**Homo sapiens GNAO1 (Guanine nucleotide-binding protein G(o) subunit alpha) (entries 1 to 233 of 467)**

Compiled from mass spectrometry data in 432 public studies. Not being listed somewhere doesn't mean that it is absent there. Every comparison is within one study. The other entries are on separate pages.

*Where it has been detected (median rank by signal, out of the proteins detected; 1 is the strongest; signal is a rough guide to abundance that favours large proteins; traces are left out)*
temporal cortex — rank 6 of 4800 (2 studies, 5 to 6)
perirhinal cortex — rank 6 of 4900 (1 study)
entorhinal cortex — rank 10 of 4800 (1 study)
CA1 region of hippocampus — rank 12 of 5300 (1 study)
middle temporal gyrus — rank 15 of 3200 (1 study)
Purkinje cells — rank 21 of 3400 (1 study)
hippocampal graft (Homo sapiens with Mus musculus) — rank 33 of 7600 (1 study)
sensorimotor cortex — rank 23 of 3200 (1 study)
brain — rank 32 of 4300 (6 studies, 7 to 49)
cerebral cortex — rank 34 of 4600 (6 studies, 13 to 76)
prefrontal cortex — rank 21 of 1600 (3 studies, 19 to 220)
temporal lobe — rank 33 of 3800 (1 study)
substantia nigra — rank 34 of 3200 (4 studies, 14 to 76)
parietal cortex — rank 36 of 3700 (1 study)
frontal cortex — rank 36 of 3500 (6 studies, 13 to 51)
hippocampus — rank 42 of 4100 (4 studies, 12 to 64)
cerebellum — rank 40 of 3700 (5 studies, 17 to 47)
olfactory bulb — rank 36 of 3000 (2 studies, 31 to 42)
premotor cortex — rank 42 of 3700 (1 study)
brainstem — rank 45 of 4000 (1 study)
occipital cortex — rank 48 of 3800 (1 study)
motor cortex — rank 51 of 3000 (1 study)
dentate gyrus — rank 71 of 4900 (1 study)
placenta — rank 55 of 2500 (1 study)
high-grade glioma — rank 68 of 3500 (2 studies, 62 to 74)
retina — rank 80 of 4100 (2 studies, 64 to 96)
subplate — rank 40 of 830 (1 study)
spinal cord — rank 41 of 820 (1 study)
dorsolateral prefrontal cortex — rank 81 of 2800 (1 study)
white matter — rank 68 of 2000 (6 studies, 29 to 120)
cerebellar white matter — rank 49 of 890 (1 study)
glioblastoma tumor — rank 94 of 3100 (1 study)
cerebellar cortex — rank 63 of 1100 (2 studies, 37 to 89)
iPSC-derived midbrain dopaminergic neurons — rank 160 of 6800 (2 studies, 63 to 250)
striatum — rank 56 of 840 (1 study)
brain parenchyma — rank 49 of 570 (1 study)
induced neurons — rank 160 of 5900 (5 studies, 57 to 1200)
brain capillary — rank 45 of 390 (1 study)
medulla oblongata — rank 130 of 2900 (1 study)
cortical organoids — rank 170 of 4900 (4 studies, 58 to 340)
iPSC-derived dopaminergic neurons — rank 240 of 8800 (1 study)
iPSC-derived neurons — rank 220 of 6900 (5 studies, 77 to 610)
dorsal subventricular zone — rank 76 of 770 (1 study)
medulloblastoma tumor — rank 250 of 8300 (1 study)
differentiated neurons — rank 180 of 3200 (1 study)
lateral ganglionic eminence — rank 89 of 770 (1 study)
anus — rank 170 of 2600 (1 study)
medial ganglionic eminence — rank 93 of 760 (1 study)
differentiated neural progenitor cells — rank 260 of 5900 (1 study)
midbrain organoids — rank 250 of 4400 (2 studies, 110 to 400)
pheochromocytoma cells — rank 260 of 3600 (1 study)
craniopharyngioma — rank 280 of 3600 (1 study)
medulloblastoma — rank 420 of 7700 (2 studies, 240 to 610)
cortical plate — rank 240 of 2600 (1 study)
appendix — rank 250 of 2000 (1 study)
iPSC-derived neural cells — rank 520 of 8300 (1 study)
prostate — rank 410 of 4700 (2 studies, 360 to 470)
glioblastoma — rank 280 of 2000 (4 studies, 99 to 380)
LGG275 astrocytoma cells — rank 450 of 5300 (1 study)
cerebral organoids — rank 500 of 6100 (7 studies, 210 to 860)
interventricular septum — rank 470 of 5400 (1 study)
right atrial appendage — rank 400 of 3900 (1 study)
BE(2)-C cells — rank 480 of 5400 (2 studies, 370 to 590)
cerebral arteries — rank 130 of 430 (1 study)
frontal lobe — rank 360 of 3000 (1 study)
NBL-S cells — rank 430 of 3900 (1 study)
ventricular zone — rank 360 of 2600 (1 study)
KCNR cells — rank 680 of 8700 (1 study)
brain organoids (Homo sapiens with Oropouche virus) — rank 530 of 5200 (1 study)
Mast97 cells — rank 680 of 8700 (1 study)
cortical neurons — rank 340 of 2200 (1 study)
trigeminal ganglion — rank 350 of 2300 (1 study)
paraganglioma — rank 440 of 3500 (1 study)
TT cells — rank 680 of 8100 (1 study)
iPSC-derived cortical neurons — rank 560 of 5500 (2 studies, 250 to 880)
MAST109 cells — rank 720 of 8700 (1 study)
telencephalic organoids — rank 620 of 5900 (1 study)
Merkel cell carcinoma xenograft tumor (Homo sapiens with Mus musculus) — rank 840 of 11000 (1 study)
SK-N-BE(2)-C cells — rank 570 of 4700 (1 study)
colon submucosa/wall — rank 470 of 3000 (1 study)
MKL-1 cells (Homo sapiens with Merkel cell polyomavirus) — rank 540 of 3900 (1 study)
mammary xenograft tumor (Homo sapiens with Mus musculus) — rank 820 of 8100 (1 study)
skeletal muscle organoids — rank 280 of 920 (1 study)
amygdala — rank 390 of 1700 (1 study)
pancreatic neuroendocrine neoplasm — rank 800 of 7000 (1 study)
olfactory mucosa — rank 590 of 3300 (1 study)
SK-N-BE(2) cells (Homo sapiens with Human alphaherpesvirus 3) — rank 780 of 5600 (1 study)
right atrium — rank 770 of 5200 (2 studies, 730 to 810)
SK-N-BE(2) cells — rank 870 of 6600 (2 studies, 620 to 1100)
colon — rank 640 of 3600 (6 studies, 160 to 2100)
temporal artery — rank 700 of 4200 (1 study)
seminal vesicle — rank 460 of 1800 (1 study)
neurons — rank 840 of 5800 (1 study)
iPSC-derived neuronal cells — rank 1000 of 7600 (1 study)
stem cell-derived islets — rank 790 of 4700 (1 study)
tonsil — rank 550 of 2200 (1 study)
NB1 cells — rank 1200 of 8300 (2 studies, 1000 to 1300)
decidua — rank 560 of 1900 (1 study)
inner limiting membrane — rank 340 of 670 (1 study)
SH-SY5Y cells — rank 1100 of 7100 (14 studies, middle half 990 to 1500)
double-positive cells — rank 1000 of 5800 (1 study)
left atrium — rank 970 of 5300 (1 study)
pancreatic islets — rank 970 of 5200 (2 studies, 320 to 1600)
epiretinal membrane — rank 460 of 1200 (1 study)
IMR-32 cells — rank 770 of 3200 (1 study)
endometrium — rank 860 of 4000 (1 study)
pluripotent stem cell-derived neurons — rank 920 of 4100 (1 study)
meninges — rank 820 of 3100 (1 study)
diffuse intrinsic pontine glioma cells — rank 780 of 2600 (1 study)
left atrial appendage — rank 740 of 2200 (1 study)
neuroblastoma cells — rank 840 of 2700 (2 studies, 760 to 930)
chorionic villi — rank 640 of 1500 (1 study)
PeTa cells — rank 1000 of 3700 (1 study)
WaGa cells (Homo sapiens with Merkel cell polyomavirus) — rank 1100 of 4200 (1 study)
COR-L24 cells — rank 1700 of 8500 (1 study)
occipital artery — rank 1200 of 4200 (1 study)
testis — rank 1200 of 3900 (2 studies, 1200 to 1300)
MNT-1 cells — rank 1500 of 5800 (2 studies, 1000 to 2100)
sperm — rank 1300 of 4000 (7 studies, 650 to 2900)
iPSC-derived skeletal muscle cells — rank 710 of 1200 (1 study)
neuroepithelial stem cells — rank 1200 of 3200 (1 study)
BJ-5ta cells — rank 1700 of 6400 (1 study)
neural stem cell spheroids — rank 1100 of 2600 (1 study)
cervical squamous cell carcinoma cells — rank 1700 of 6300 (1 study)
adrenal gland — rank 1700 of 6300 (3 studies, 450 to 2000)
GAMG cells — rank 1800 of 7000 (2 studies, 490 to 3200)
BT-20 cells — rank 1800 of 6000 (2 studies, 1600 to 1900)
SK-MEL-239 cells — rank 1500 of 4700 (1 study)
MO3.13 cells — rank 930 of 1700 (2 studies, 920 to 950)
thoracic aorta — rank 1900 of 6800 (1 study)
nasal mucosa — rank 1500 of 4000 (1 study)
neural progenitor cells — rank 1900 of 6500 (4 studies, 860 to 3100)
iPSC-derived cardioids — rank 1600 of 4600 (1 study)
anterior lens capsule — rank 1800 of 5500 (1 study)
stem cell-derived cerebral organoids — rank 1800 of 5600 (1 study)
MDA-MB-468 cells — rank 2300 of 8800 (2 studies, 2100 to 2500)
451Lu cells — rank 1500 of 4000 (1 study)
iPSC-derived astrocytes — rank 1900 of 6100 (2 studies, 1200 to 2700)
iPSC-derived neural stem cells (Homo sapiens with Zika virus) — rank 960 of 1500 (1 study)
patient-derived glioblastoma cells — rank 1600 of 4100 (1 study)
colorectal tumor — rank 2300 of 8000 (2 studies, 490 to 4200)
adrenal medulla — rank 1300 of 2400 (1 study)
NCI-H1568 cells — rank 2200 of 7200 (1 study)
iPSC-derived neural stem cells — rank 1000 of 1500 (1 study)
iPSC-derived neural stem cells (Homo sapiens with Dengue virus) — rank 1000 of 1500 (1 study)
semen — rank 1100 of 1800 (1 study)
LPS141 cells — rank 2200 of 6600 (1 study)
ileum — rank 1600 of 3500 (1 study)
NCI-H2030 cells — rank 2100 of 6200 (1 study)
neural stem cells — rank 2500 of 8400 (2 studies, 310 to 4600)
urinary bladder — rank 1100 of 1600 (1 study)
GSC456 glioblastoma stem cells — rank 2300 of 7000 (1 study)
Hs 578T cells — rank 2100 of 5600 (2 studies, 1900 to 2300)
heart — rank 1800 of 4200 (3 studies, 1000 to 2100)
myocardium — rank 1500 of 2800 (1 study)
right ventricle myocardium — rank 1500 of 2600 (1 study)
HepaRG cells — rank 1400 of 2300 (2 studies, 1200 to 1600)
stem cell-derived cardiomyocyte aggregates — rank 1800 of 4000 (1 study)
intestine — rank 1500 of 2600 (1 study)
rectal cancer — rank 1800 of 4000 (1 study)
iris — rank 1600 of 2800 (1 study)
liver spheroids — rank 2300 of 5900 (1 study)
MCF7-TR cells — rank 1700 of 3100 (1 study)
heart left ventricle — rank 2500 of 6800 (2 studies, 2200 to 2800)
femoral artery — rank 1900 of 3600 (1 study)
mitral valve — rank 1700 of 3000 (1 study)
ovary — rank 1900 of 3600 (2 studies, 390 to 3400)
infrarenal aorta — rank 1500 of 2300 (1 study)
primary hepatocytes — rank 2300 of 5400 (2 studies, 2200 to 2400)
iPS cells — rank 2700 of 7100 (2 studies, 2400 to 3000)
exocrine pancreas — rank 2600 of 6700 (1 study)
teratoma — rank 1900 of 3400 (1 study)
DAOY cells — rank 2500 of 5900 (2 studies, 1900 to 3000)
left ventricle myocardium — rank 1700 of 2700 (1 study)
induced pluripotent stem cells — rank 2900 of 7500 (14 studies, middle half 2100 to 3200)
left ventricle — rank 2500 of 5600 (4 studies, 1400 to 3200)
lentoid bodies — rank 3100 of 8700 (1 study)
breast tumor — rank 2000 of 3500 (2 studies, 1500 to 2400)
skull — rank 2200 of 4200 (2 studies, 2100 to 2300)
fibroblasts — rank 2900 of 7300 (1 study)
kidney organoids — rank 2200 of 4200 (1 study)
LX-2 cells — rank 3000 of 7300 (2 studies, 1700 to 4200)
fibroblasts (Homo sapiens with Murine respirovirus) — rank 3000 of 7300 (1 study)
colon mucosa — rank 2100 of 3700 (4 studies, 1600 to 2200)
NCI-H660 cells — rank 3400 of 9500 (1 study)
SeAx cells — rank 2100 of 3500 (1 study)
embryonic stem cells — rank 3000 of 6900 (3 studies, 2900 to 4100)
skin — rank 2500 of 5100 (2 studies, 1800 to 3300)
brainstem organoids — rank 2000 of 3000 (1 study)
SK-N-SH cells (Homo sapiens with Japanese encephalitis virus) — rank 2000 of 3200 (1 study)
liver — rank 2600 of 5100 (11 studies, middle half 1700 to 2800)
U2OS cells — rank 2900 of 6600 (11 studies, middle half 2300 to 3600)
ARPE-19 cells — rank 3300 of 8300 (1 study)
synovial membrane — rank 3000 of 7000 (1 study)
SK-N-SH cells — rank 2100 of 3300 (1 study)
hepatocytes — rank 2600 of 4800 (2 studies, 2500 to 2700)
OMM2.5 cells — rank 2200 of 3400 (1 study)
MDA-MB-231 cells — rank 3100 of 6300 (12 studies, middle half 2500 to 3400)
SK-N-SH cells (Homo sapiens with West Nile virus) — rank 2200 of 3200 (1 study)
OVCAR-8 cells — rank 3100 of 6300 (2 studies, 2500 to 3700)
NCI-H1650 cells — rank 2300 of 3300 (1 study)
pancreatic tumor — rank 3600 of 8200 (2 studies, 3300 to 4000)
H9 embryonic stem cells — rank 2700 of 4600 (1 study)
neutrophils — rank 2900 of 5000 (1 study)
C-28/I2 cells — rank 2500 of 3800 (1 study)
iPSC-derived retinal pigment epithelium — rank 3600 of 7600 (1 study)
iPSC-derived cardiomyocyte differentiation culture — rank 2700 of 4400 (1 study)
PANC-1 cells — rank 3600 of 7200 (2 studies, 1800 to 5300)
KYSE-270 cells — rank 3800 of 8300 (1 study)
metastatic pancreatic ductal adenocarcinoma tumor — rank 3500 of 7000 (1 study)
HAP1 cells — rank 3600 of 7100 (6 studies, 2400 to 5700)
CHME3 cells — rank 2600 of 3800 (1 study)
CD4+CCR6+ T cells — rank 3000 of 5000 (1 study)
aortic valve — rank 2700 of 3800 (1 study)
hESC-derived organoids — rank 3600 of 7200 (1 study)
cardiac organoids — rank 3200 of 5200 (2 studies, 2700 to 3600)
SK-MEL-28 cells — rank 4500 of 11000 (1 study)
esophagus — rank 3400 of 6000 (1 study)
kidney — rank 3500 of 6400 (1 study)
kidney tubulointerstitium — rank 3700 of 6800 (1 study)
A375 cells — rank 3700 of 6800 (7 studies, 1900 to 5100)
jejunal mucosa — rank 3600 of 6400 (1 study)
melanoma — rank 3900 of 7300 (1 study)
Jurkat cells — rank 3800 of 7100 (6 studies, 1800 to 6000)
iPSC-derived cardiomyocytes — rank 4800 of 11000 (1 study)
143B cells — rank 3100 of 4500 (1 study)
colon goblet cells — rank 3800 of 6800 (1 study)
Burkitt lymphoma tumor — rank 3200 of 4900 (1 study)
K029A cells — rank 3800 of 6600 (1 study)
bile duct — rank 3200 of 4600 (1 study)
LM2 cells — rank 4000 of 7400 (1 study)
retinal pigment epithelium — rank 4000 of 7100 (1 study)
SW480 cells — rank 3900 of 6700 (2 studies, 3300 to 4400)